Uncharacterized ABC transporter ATP-binding protein YlmA (ylmA) in Bacillus subtilis

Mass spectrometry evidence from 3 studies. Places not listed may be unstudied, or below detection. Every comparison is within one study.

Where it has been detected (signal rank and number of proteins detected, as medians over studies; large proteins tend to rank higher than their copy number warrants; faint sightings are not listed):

  pellicle biofilm | #600 of 2500 (1 study)
  spores | #1100 of 1800 (1 study)

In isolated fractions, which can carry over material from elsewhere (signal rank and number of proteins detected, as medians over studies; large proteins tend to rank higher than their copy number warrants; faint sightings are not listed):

  cultured cells, cytosol | #41 of 1100 (1 study)

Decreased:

  pellicle biofilm of Bacillus subtilis NCIB 3610 | 32 h vs 8 h of biofilm growth | 1.7x (n=3)